## NCU11356 – Phenazine biosynthesis PhzC/PhzF protein in Neurospora crassa

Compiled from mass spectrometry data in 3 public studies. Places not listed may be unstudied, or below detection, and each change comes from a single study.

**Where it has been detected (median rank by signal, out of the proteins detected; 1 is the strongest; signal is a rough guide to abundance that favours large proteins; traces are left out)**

cultured cells  #520 of 3200 (2 studies, 310 to 720)
mycelium  #650 of 3600 (1 study)
conidia  #1500 of 3600 (1 study)